== Protein abundance in wild-type human H1299 non-small cell lung cancer cells [1-520 of 7293] ==

Whole-cell lysates of H1299, a human non-small cell lung cancer cell line, were profiled by label-free data-independent mass spectrometry. These wild-type cells served as the reference for cells lacking the proteasome activator PA200 (PSME4).

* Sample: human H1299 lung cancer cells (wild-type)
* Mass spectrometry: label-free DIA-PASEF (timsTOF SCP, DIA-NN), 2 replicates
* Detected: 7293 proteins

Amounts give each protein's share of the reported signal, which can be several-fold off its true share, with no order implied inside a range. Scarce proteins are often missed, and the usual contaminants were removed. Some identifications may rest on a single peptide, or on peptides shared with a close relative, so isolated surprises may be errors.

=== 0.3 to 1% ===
Gene,Protein
ACTB,"Actin, cytoplasmic 1"
ALDOA,Fructose-bisphosphate aldolase A
ATP5F1B,"ATP synthase F(1) complex subunit beta, mitochondrial"
EEF1A1,Elongation factor 1-alpha 1
EEF1A2,Elongation factor 1-alpha 2
EEF2,Elongation factor 2
EZR,Ezrin
GAPDH,Glyceraldehyde-3-phosphate dehydrogenase
H4C1,Histone H4
HSP90AA1,Heat shock protein HSP 90-alpha
HSPB1,Heat shock protein beta-1
HSPD1,"60 kDa heat shock protein, mitochondrial"
KRT8,"Keratin, type II cytoskeletal 8"
LGALS1,Galectin-1
NME2,Nucleoside diphosphate kinase B
PKM,Pyruvate kinase PKM
TUBB,Tubulin beta chain
UBC,Polyubiquitin-C
VIM,Vimentin
YWHAZ,14-3-3 protein zeta/delta

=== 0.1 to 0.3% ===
Gene name,Protein
ACADVL,"Very long-chain specific acyl-CoA dehydrogenase, mitochondrial"
ACTA1,"Actin, alpha skeletal muscle"
ACTG2,"Actin, gamma-enteric smooth muscle"
ACTN1,Alpha-actinin-1
AHCY,Adenosylhomocysteinase
ANXA1,Annexin A1
ANXA2,Annexin A2
ANXA2P2,Putative annexin A2-like protein
ATP5F1A,"ATP synthase F(1) complex subunit alpha, mitochondrial"
C19orf25,UPF0449 protein C19orf25
CALR,Calreticulin
CANX,Calnexin
CCT8,T-complex protein 1 subunit theta
CKB,Creatine kinase B-type
CLIC1,Chloride intracellular channel protein 1
CS,"Citrate synthase, mitochondrial"
DDI2,Protein DDI1 homolog 2
EEF1G,Elongation factor 1-gamma
EFTUD2,116 kDa U5 small nuclear ribonucleoprotein component
EIF4A1,Eukaryotic initiation factor 4A-I
EIF5A2,Eukaryotic translation initiation factor 5A-2
EIF5AL1,Eukaryotic translation initiation factor 5A-1-like
ENO1,Alpha-enolase
FBN2,Fibrillin-2
FOXN2,Forkhead box protein N2
FSCN1,Fascin
GANAB,Neutral alpha-glucosidase AB
GDI1,Rab GDP dissociation inhibitor alpha
GOT2,"Aspartate aminotransferase, mitochondrial"
GPI,Glucose-6-phosphate isomerase
GSN,Gelsolin
H1-4,Histone H1.4
H1-5,Histone H1.5
HADHB,"Trifunctional enzyme subunit beta, mitochondrial"
HDGFL2,Hepatoma-derived growth factor-related protein 2
HNRNPK,Heterogeneous nuclear ribonucleoprotein K
HSP90AB1,Heat shock protein HSP 90-beta
HSP90B1,Endoplasmin
HSPA1A,Heat shock 70 kDa protein 1A
HSPA5,Endoplasmic reticulum chaperone BiP
HSPA8,Heat shock cognate 71 kDa protein
HSPA9,"Stress-70 protein, mitochondrial"
HSPE1,"10 kDa heat shock protein, mitochondrial"
IMPDH1,Inosine-5'-monophosphate dehydrogenase 1
LDHA,L-lactate dehydrogenase A chain
LDHB,L-lactate dehydrogenase B chain
MDH2,"Malate dehydrogenase, mitochondrial"
NAP1L4,Nucleosome assembly protein 1-like 4
NARS1,"Asparagine--tRNA ligase, cytoplasmic"
NCAM2,Neural cell adhesion molecule 2
OLA1,Obg-like ATPase 1
P4HB,Protein disulfide-isomerase
PABPC1,Polyadenylate-binding protein 1
PCBP2,Poly(rC)-binding protein 2
PDIA3,Protein disulfide-isomerase A3
PDIA4,Protein disulfide-isomerase A4
PFN1,Profilin-1
PGK1,Phosphoglycerate kinase 1
PHB1,Prohibitin 1
PHB2,Prohibitin-2
PKLR,Pyruvate kinase PKLR
PLIN3,Perilipin-3
PPIB,Peptidyl-prolyl cis-trans isomerase B
PRDX1,Peroxiredoxin-1
PRDX2,Peroxiredoxin-2
PRDX5,"Peroxiredoxin-5, mitochondrial"
PRDX6,Peroxiredoxin-6
RACK1,Small ribosomal subunit protein RACK1
RAN,GTP-binding nuclear protein Ran
RPL13,Large ribosomal subunit protein eL13
RPL19,Large ribosomal subunit protein eL19
RPL22,Large ribosomal subunit protein eL22
RPL23A,Large ribosomal subunit protein uL23
RPL28,Large ribosomal subunit protein eL28
RPL5,Large ribosomal subunit protein uL18
RPL8,Large ribosomal subunit protein uL2
RPS11,Small ribosomal subunit protein uS17
RPS12,Small ribosomal subunit protein eS12
RPS14,Small ribosomal subunit protein uS11
RPS18,Small ribosomal subunit protein uS13
RPS20,Small ribosomal subunit protein uS10
RPS3A,Small ribosomal subunit protein eS1
RPS4X,"Small ribosomal subunit protein eS4, X isoform"
RPS7,Small ribosomal subunit protein eS7
RTN4,Reticulon-4
S100A11,Protein S100-A11
SLC25A3,Solute carrier family 25 member 3
SOD1,Superoxide dismutase [Cu-Zn]
SSBP1,"Single-stranded DNA-binding protein, mitochondrial"
TPI1,Triosephosphate isomerase
TPM3,Tropomyosin alpha-3 chain
TPM4,Tropomyosin alpha-4 chain
TUBA1B,Tubulin alpha-1B chain
TUBA8,Tubulin alpha-8 chain
TUBB2B,Tubulin beta-2B chain
TUBB4B,Tubulin beta-4B chain
TUFM,"Elongation factor Tu, mitochondrial"
TXN,Thioredoxin
UBE2V1,Ubiquitin-conjugating enzyme E2 variant 1
UCHL1,Ubiquitin carboxyl-terminal hydrolase isozyme L1
UQCRFS1P1,Putative cytochrome b-c1 complex subunit Rieske-like protein 1
VAT1,Synaptic vesicle membrane protein VAT-1 homolog
VCP,Transitional endoplasmic reticulum ATPase
VDAC1,Non-selective voltage-gated ion channel VDAC1
YBX1,Y-box-binding protein 1
YWHAB,14-3-3 protein beta/alpha
YWHAE,14-3-3 protein epsilon
YWHAQ,14-3-3 protein theta
ZMYM6,Zinc finger MYM-type protein 6
ZNF777,Zinc finger protein 777

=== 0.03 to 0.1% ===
Symbol,Protein name
AARS1,"Alanine--tRNA ligase, cytoplasmic"
ACLY,ATP-citrate synthase
ACO1,Cytoplasmic aconitate hydratase
ACO2,"Aconitate hydratase, mitochondrial"
ACP1,Low molecular weight phosphotyrosine protein phosphatase
ACTN4,Alpha-actinin-4
ACTR2,Actin-related protein 2
ACTR3B,Actin-related protein 3B
ADH5,Alcohol dehydrogenase class-3
ADRM1,Proteasomal ubiquitin receptor ADRM1
AHNAK,Neuroblast differentiation-associated protein AHNAK
AHNAK2,Protein AHNAK2
AHSA1,Activator of 90 kDa heat shock protein ATPase homolog 1
AIFM1,"Apoptosis-inducing factor 1, mitochondrial"
AK2,"Adenylate kinase 2, mitochondrial"
AK4,"Adenylate kinase 4, mitochondrial"
AKAP12,A-kinase anchor protein 12
AKR1B1,Aldo-keto reductase family 1 member B1
ALDH7A1,Alpha-aminoadipic semialdehyde dehydrogenase
ALDH9A1,4-trimethylaminobutyraldehyde dehydrogenase
ANKZF1,tRNA endonuclease ANKZF1
ANP32B,Acidic leucine-rich nuclear phosphoprotein 32 family member B
ANXA4,Annexin A4
ANXA5,Annexin A5
ANXA6,Annexin A6
APEH,Acylamino-acid-releasing enzyme
APRT,Adenine phosphoribosyltransferase
AQR,RNA helicase aquarius
ARF1,ADP-ribosylation factor 1
ARF3,ADP-ribosylation factor 3
ARF6,ADP-ribosylation factor 6
ARHGDIA,Rho GDP-dissociation inhibitor 1
ARMC8,Armadillo repeat-containing protein 8
ARPC2,Actin-related protein 2/3 complex subunit 2
ASNS,Asparagine synthetase [glutamine-hydrolyzing]
ATIC,Bifunctional purine biosynthesis protein ATIC
ATP1A1,Sodium/potassium-transporting ATPase subunit alpha-1
ATP4A,Potassium-transporting ATPase alpha chain 1
ATP5F1D,"ATP synthase F(1) complex subunit delta, mitochondrial"
ATP5MF,"ATP synthase F(0) complex subunit f, mitochondrial"
ATP5PB,"ATP synthase peripheral stalk subunit b, mitochondrial"
ATP5PO,"ATP synthase peripheral stalk subunit OSCP, mitochondrial"
BANF1,Barrier-to-autointegration factor
BARD1,BRCA1-associated RING domain protein 1
BCAP31,B-cell receptor-associated protein 31
BZW1,eIF5-mimic protein 2
C1QBP,"Complement component 1 Q subcomponent-binding protein, mitochondrial"
CALD1,Caldesmon
CALM1,Calmodulin-1
CALU,Calumenin
CAP1,Adenylyl cyclase-associated protein 1
CAP2,Adenylyl cyclase-associated protein 2
CAPN1,Calpain-1 catalytic subunit
CAPNS1,Calpain small subunit 1
CAPZA1,F-actin-capping protein subunit alpha-1
CAPZB,F-actin-capping protein subunit beta
CARS1,"Cysteine--tRNA ligase, cytoplasmic"
CCDC47,PAT complex subunit CCDC47
CCT2,T-complex protein 1 subunit beta
CCT3,T-complex protein 1 subunit gamma
CCT4,T-complex protein 1 subunit delta
CCT5,T-complex protein 1 subunit epsilon
CCT6A,T-complex protein 1 subunit zeta
CCT7,T-complex protein 1 subunit eta
CFL1,Cofilin-1
CHCHD3,MICOS complex subunit MIC19
CHMP4B,Charged multivesicular body protein 4b
CLIC4,Chloride intracellular channel protein 4
CLTA,Clathrin light chain A
CLTC,Clathrin heavy chain 1
CNN3,Calponin-3
CORO1B,Coronin-1B
COTL1,Coactosin-like protein
COX4I1,"Cytochrome c oxidase subunit 4 isoform 1, mitochondrial"
COX5A,"Cytochrome c oxidase subunit 5A, mitochondrial"
CRMP1,Dihydropyrimidinase-related protein 1
CSE1L,Exportin-2
CSTB,Cystatin-B
CTSA,Lysosomal protective protein
CTSB,Cathepsin B
CTSD,Cathepsin D
CTSZ,Cathepsin Z
CTTN,Src substrate cortactin
CYB5R3,NADH-cytochrome b5 reductase 3
CYCS,Cytochrome c
DCAKD,Dephospho-CoA kinase domain-containing protein
DDX39B,Spliceosome RNA helicase DDX39B
DLD,"Dihydrolipoyl dehydrogenase, mitochondrial"
DLST,"Dihydrolipoyllysine-residue succinyltransferase component of 2-oxoglutarate dehydrogenase complex, mitochondrial"
DNAJA1,DnaJ homolog subfamily A member 1
DNAJA2,DnaJ homolog subfamily A member 2
DSTN,Destrin
DTYMK,Thymidylate kinase
DYNC1H1,Cytoplasmic dynein 1 heavy chain 1
ECE1,Endothelin-converting enzyme 1
ECH1,"Delta(3,5)-Delta(2,4)-dienoyl-CoA isomerase, mitochondrial"
ECI1,"Enoyl-CoA delta isomerase 1, mitochondrial"
EEF1D,Elongation factor 1-delta
EFHD1,EF-hand domain-containing protein D1
EIF1AY,"Eukaryotic translation initiation factor 1A, Y-chromosomal"
EIF2S1,Eukaryotic translation initiation factor 2 subunit 1
EIF2S3,Eukaryotic translation initiation factor 2 subunit 3
EIF3A,Eukaryotic translation initiation factor 3 subunit A
EIF3B,Eukaryotic translation initiation factor 3 subunit B
EIF3G,Eukaryotic translation initiation factor 3 subunit G
EIF3I,Eukaryotic translation initiation factor 3 subunit I
EIF4A3,Eukaryotic initiation factor 4A-III
EIF4B,Eukaryotic translation initiation factor 4B
EIF4E,Eukaryotic translation initiation factor 4E
EIF4G1,Eukaryotic translation initiation factor 4 gamma 1
EIF4H,Eukaryotic translation initiation factor 4H
EIF5A,Eukaryotic translation initiation factor 5A-1
EIF6,Eukaryotic translation initiation factor 6
ELOB,Elongin-B
ELOC,Elongin-C
EMD,Emerin
EPB41L2,Band 4.1-like protein 2
ERO1B,ERO1-like protein beta
ERP29,Endoplasmic reticulum resident protein 29
FABP5,Fatty acid-binding protein 5
FASN,Fatty acid synthase
FH,"Fumarate hydratase, mitochondrial"
FKBP4,Peptidyl-prolyl cis-trans isomerase FKBP4
FLNA,Filamin-A
FLNB,Filamin-B
FLNC,Filamin-C
G3BP1,Ras GTPase-activating protein-binding protein 1
GARS1,Glycine--tRNA ligase
GART,Trifunctional purine biosynthetic protein adenosine-3
GCN1,Stalled ribosome sensor GCN1
GDI2,Rab GDP dissociation inhibitor beta
GET3,ATPase GET3
GFUS,GDP-L-fucose synthase
GGH,Gamma-glutamyl hydrolase
GLUD1,"Glutamate dehydrogenase 1, mitochondrial"
GLUD2,"Glutamate dehydrogenase 2, mitochondrial"
GOT1,"Aspartate aminotransferase, cytoplasmic"
GSS,Glutathione synthetase
GSTO1,Glutathione S-transferase omega-1
H2BC11,Histone H2B type 1-J
H3C15,Histone H3.2
HADHA,"Trifunctional enzyme subunit alpha, mitochondrial"
HARS1,"Histidine--tRNA ligase, cytoplasmic"
HDAC1,Histone deacetylase 1
HEBP2,Heme-binding protein 2
HINT1,Adenosine 5'-monophosphoramidase HINT1
HMGB1,High mobility group protein B1
HNRNPA1,Heterogeneous nuclear ribonucleoprotein A1
HNRNPA2B1,Heterogeneous nuclear ribonucleoproteins A2/B1
HNRNPH1,Heterogeneous nuclear ribonucleoprotein H
HNRNPR,Heterogeneous nuclear ribonucleoprotein R
HNRNPU,Heterogeneous nuclear ribonucleoprotein U
HSPA4,Heat shock 70 kDa protein 4
HSPA6,Heat shock 70 kDa protein 6
HSPH1,Heat shock protein 105 kDa
HYOU1,Hypoxia up-regulated protein 1
IDH1,Isocitrate dehydrogenase [NADP] cytoplasmic
IGF2BP1,Insulin-like growth factor 2 mRNA-binding protein 1
IGF2BP2,Insulin-like growth factor 2 mRNA-binding protein 2
IPO5,Importin-5
IQGAP1,Ras GTPase-activating-like protein IQGAP1
ISYNA1,Inositol-3-phosphate synthase 1
ITGA3,Integrin alpha-3
ITGB1,Integrin beta-1
KARS1,Lysine--tRNA ligase
KPNA6,Importin subunit alpha-7
KPNB1,Importin subunit beta-1
LAP3,Cytosol aminopeptidase
LMAN1,Protein ERGIC-53
LMAN2,Vesicular integral-membrane protein VIP36
LMNB1,Lamin-B1
LRPPRC,"Leucine-rich PPR motif-containing protein, mitochondrial"
LYPLA1,Acyl-protein thioesterase 1
MAGOH,Protein mago nashi homolog
MAP4,Microtubule-associated protein 4
MAPK8IP3,C-Jun-amino-terminal kinase-interacting protein 3
MAPRE1,Microtubule-associated protein RP/EB family member 1
MARS1,"Methionine--tRNA ligase, cytoplasmic"
MAT2A,S-adenosylmethionine synthase isoform type-2
MCM6,DNA replication licensing factor MCM6
MCM7,DNA replication licensing factor MCM7
MDH1,"Malate dehydrogenase, cytoplasmic"
MSN,Moesin
MTHFD1,"C-1-tetrahydrofolate synthase, cytoplasmic"
MUC5AC,Mucin-5AC
MVP,Major vault protein
MYH10,Myosin-10
MYH9,Myosin-9
MYL12B,Myosin regulatory light chain 12B
MYL6,Myosin light polypeptide 6
MYO1C,Unconventional myosin-Ic
MYOF,Myoferlin
NACA,"Nascent polypeptide-associated complex subunit alpha, muscle-specific form"
NAMPT,Nicotinamide phosphoribosyltransferase
NAXE,NAD(P)H-hydrate epimerase
NCEH1,Neutral cholesterol ester hydrolase 1
NDUFA4,Cytochrome c oxidase subunit NDUFA4
NDUFB10,NADH dehydrogenase [ubiquinone] 1 beta subcomplex subunit 10
NDUFS2,"NADH dehydrogenase [ubiquinone] iron-sulfur protein 2, mitochondrial"
NIN,Ninein
NIPSNAP1,Protein NipSnap homolog 1
NME1,Nucleoside diphosphate kinase A
NPEPPS,Puromycin-sensitive aminopeptidase
NPEPPSL1,Puromycin-sensitive aminopeptidase-like protein
NPM1,Nucleophosmin
NQO1,NAD(P)H dehydrogenase [quinone] 1
NSFL1C,NSFL1 cofactor p47
NT5E,5'-nucleotidase
NUDC,Nuclear migration protein nudC
OCIAD1,OCIA domain-containing protein 1
OTUB1,Ubiquitin thioesterase OTUB1
PA2G4,Proliferation-associated protein 2G4
PAICS,Bifunctional phosphoribosylaminoimidazole carboxylase/phosphoribosylaminoimidazole succinocarboxamide synthetase
PAK3,Serine/threonine-protein kinase PAK 3
PCMT1,Protein-L-isoaspartate(D-aspartate) O-methyltransferase
PCNA,Proliferating cell nuclear antigen
PDCD10,Programmed cell death protein 10
PDCD6IP,Programmed cell death 6-interacting protein
PDHA1,"Pyruvate dehydrogenase E1 component subunit alpha, somatic form, mitochondrial"
PDIA6,Protein disulfide-isomerase A6
PEBP1,Phosphatidylethanolamine-binding protein 1
PFAS,Phosphoribosylformylglycinamidine synthase
PFDN2,Prefoldin subunit 2
PFKL,"ATP-dependent 6-phosphofructokinase, liver type"
PFKP,"ATP-dependent 6-phosphofructokinase, platelet type"
PFN2,Profilin-2
PGAM1,Phosphoglycerate mutase 1
PGD,"6-phosphogluconate dehydrogenase, decarboxylating"
PGM3,Phosphoacetylglucosamine mutase
PIN4,Peptidyl-prolyl cis-trans isomerase NIMA-interacting 4
PLEC,Plectin
PMPCA,Mitochondrial-processing peptidase subunit alpha
PMPCB,Mitochondrial-processing peptidase subunit beta
PPIA,Peptidyl-prolyl cis-trans isomerase A
PPIAL4E,Peptidyl-prolyl cis-trans isomerase A-like 4E
PPP2R1A,Serine/threonine-protein phosphatase 2A 65 kDa regulatory subunit A alpha isoform
PRDX3,"Thioredoxin-dependent peroxide reductase, mitochondrial"
PRDX4,Peroxiredoxin-4
PRKCSH,Glucosidase 2 subunit beta
PRKDC,DNA-dependent protein kinase catalytic subunit
PSMA1,Proteasome subunit alpha type-1
PSMA5,Proteasome subunit alpha type-5
PSMA6,Proteasome subunit alpha type-6
PSMA7,Proteasome subunit alpha type-7
PSMB5,Proteasome subunit beta type-5
PSMB6,Proteasome subunit beta type-6
PSMC2,26S proteasome regulatory subunit 7
PSMC3,26S proteasome regulatory subunit 6A
PSMC4,26S proteasome regulatory subunit 6B
PSMD1,26S proteasome non-ATPase regulatory subunit 1
PSMD2,26S proteasome non-ATPase regulatory subunit 2
PSMD3,26S proteasome non-ATPase regulatory subunit 3
PSME1,Proteasome activator complex subunit 1
PTPRF,Receptor-type tyrosine-protein phosphatase F
PYGB,"Glycogen phosphorylase, brain form"
RAB11A,Ras-related protein Rab-11A
RAB11B,Ras-related protein Rab-11B
RAB1B,Ras-related protein Rab-1B
RAB2B,Ras-related protein Rab-2B
RAB6A,Ras-related protein Rab-6A
RAB7A,Ras-related protein Rab-7a
RAD23B,UV excision repair protein RAD23 homolog B
RANBP1,Ran-specific GTPase-activating protein
RAP1A,Ras-related protein Rap-1A
RB1CC1,RB1-inducible coiled-coil protein 1
RBM8A,RNA-binding protein 8A
RIOK2,Serine/threonine-protein kinase RIO2
RNASEH2C,Ribonuclease H2 subunit C
ROCK2,Rho-associated protein kinase 2
RPL10,Large ribosomal subunit protein uL16
RPL11,Large ribosomal subunit protein uL5
RPL12,Large ribosomal subunit protein uL11
RPL13A,Large ribosomal subunit protein uL13
RPL14,Large ribosomal subunit protein eL14
RPL15,Large ribosomal subunit protein eL15
RPL17,Large ribosomal subunit protein uL22
RPL18,Large ribosomal subunit protein eL18
RPL21,Large ribosomal subunit protein eL21
RPL26,Large ribosomal subunit protein uL24
RPL27,Large ribosomal subunit protein eL27
RPL27A,Large ribosomal subunit protein uL15
RPL29,Large ribosomal subunit protein eL29
RPL3,Large ribosomal subunit protein uL3
RPL31,Large ribosomal subunit protein eL31
RPL32,Large ribosomal subunit protein eL32
RPL34,Large ribosomal subunit protein eL34
RPL35,Large ribosomal subunit protein uL29
RPL35A,Large ribosomal subunit protein eL33
RPL36,Large ribosomal subunit protein eL36
RPL4,Large ribosomal subunit protein uL4
RPL6,Large ribosomal subunit protein eL6
RPL7A,Large ribosomal subunit protein eL8
RPLP0,Large ribosomal subunit protein uL10
RPN1,Dolichyl-diphosphooligosaccharide--protein glycosyltransferase subunit 1
RPN2,Dolichyl-diphosphooligosaccharide--protein glycosyltransferase subunit 2
RPS10,Small ribosomal subunit protein eS10
RPS15A,Small ribosomal subunit protein uS8
RPS16,Small ribosomal subunit protein uS9
RPS19,Small ribosomal subunit protein eS19
RPS21,Small ribosomal subunit protein eS21
RPS23,Small ribosomal subunit protein uS12
RPS25,Small ribosomal subunit protein eS25
RPS27,Small ribosomal subunit protein eS27
RPS27A,Ubiquitin-ribosomal protein eS31 fusion protein
RPS3,Small ribosomal subunit protein uS3
RPS4Y1,"Small ribosomal subunit protein eS4, Y isoform 1"
RPS5,Small ribosomal subunit protein uS7
RPS9,Small ribosomal subunit protein uS4
RPSA,Small ribosomal subunit protein uS2
RTN3,Reticulon-3
SCAMP3,Secretory carrier-associated membrane protein 3
SEPTIN11,Septin-11
SEPTIN7,Septin-7
SEPTIN9,Septin-9
SERPINH1,Serpin H1
SET,Protein SET
SFXN1,Sideroflexin-1
SH3BGRL3,SH3 domain-binding glutamic acid-rich-like protein 3
SH3GL1,Endophilin-A2
SHMT2,"Serine hydroxymethyltransferase, mitochondrial"
SKP1,S-phase kinase-associated protein 1
SLC16A1,Monocarboxylate transporter 1
SLC25A1,"Tricarboxylate transport protein, mitochondrial"
SLC25A12,"Electrogenic aspartate/glutamate antiporter SLC25A12, mitochondrial"
SLC25A5,ADP/ATP translocase 2
SLIRP,"SRA stem-loop-interacting RNA-binding protein, mitochondrial"
SMAD3,Mothers against decapentaplegic homolog 3
SND1,Staphylococcal nuclease domain-containing protein 1
SNRPGP15,Putative small nuclear ribonucleoprotein G-like protein 15
SOD2,"Superoxide dismutase [Mn], mitochondrial"
SRSF3,Serine/arginine-rich splicing factor 3
SSB,Lupus La protein
ST13,Hsc70-interacting protein
ST13P4,Putative protein FAM10A4
STIP1,Stress-induced-phosphoprotein 1
STOML2,"Stomatin-like protein 2, mitochondrial"
SUMO3,Small ubiquitin-related modifier 3
TAGLN2,Transgelin-2
TALDO1,Transaldolase
TARS1,"Threonine--tRNA ligase 1, cytoplasmic"
TBCB,Tubulin-folding cofactor B
TCP1,T-complex protein 1 subunit alpha
TFG,Protein TFG
TFRC,Transferrin receptor protein 1
THOP1,Thimet oligopeptidase
TIPRL,TIP41-like protein
TKT,Transketolase
TKTL1,Transketolase-like protein 1
TMED9,Transmembrane emp24 domain-containing protein 9
TOMM20,Mitochondrial import receptor subunit TOM20 homolog
TPT1,Translationally-controlled tumor protein
TRPM6,Transient receptor potential cation channel subfamily M member 6
TSN,Translin
TSPO,Translocator protein
TUBA4A,Tubulin alpha-4A chain
TUBB2A,Tubulin beta-2A chain
TUBB3,Tubulin beta-3 chain
TUBB6,Tubulin beta-6 chain
TXNDC17,Thioredoxin domain-containing protein 17
TXNDC5,Thioredoxin domain-containing protein 5
TXNRD1,"Thioredoxin reductase 1, cytoplasmic"
UAP1,UDP-N-acetylhexosamine pyrophosphorylase
UBE2K,Ubiquitin-conjugating enzyme E2 K
UBE2L3,Ubiquitin-conjugating enzyme E2 L3
UBE2L5,Ubiquitin-conjugating enzyme E2 L5
UBE2M,NEDD8-conjugating enzyme Ubc12
UBE2N,Ubiquitin-conjugating enzyme E2 N
UBXN1,UBX domain-containing protein 1
UGP2,UTP--glucose-1-phosphate uridylyltransferase
UMPS,Uridine 5'-monophosphate synthase
UQCRB,Cytochrome b-c1 complex subunit 7
UQCRC1,"Cytochrome b-c1 complex subunit 1, mitochondrial"
USP5,Ubiquitin carboxyl-terminal hydrolase 5
VAMP2,Vesicle-associated membrane protein 2
VARS1,Valine--tRNA ligase
VCL,Vinculin
VDAC2,Non-selective voltage-gated ion channel VDAC2
VPS35,Vacuolar protein sorting-associated protein 35
WARS1,"Tryptophan--tRNA ligase, cytoplasmic"
WDR1,WD repeat-containing protein 1
XPO1,Exportin-1
XRCC5,X-ray repair cross-complementing protein 5
XRCC6,X-ray repair cross-complementing protein 6
YARS1,"Tyrosine--tRNA ligase, cytoplasmic"
YBX3,Y-box-binding protein 3
YWHAG,14-3-3 protein gamma
YWHAH,14-3-3 protein eta
ZC3H18,Zinc finger CCCH domain-containing protein 18
ZNF302,Zinc finger protein 302
ZYX,Zyxin

The most abundant proteins are typical of cultured cells: actin, glycolytic enzymes, translation elongation factors, heat shock proteins and mitochondrial ATP synthase. Vimentin and keratin 8 both rank highly, consistent with a carcinoma line with mixed epithelial and mesenchymal features.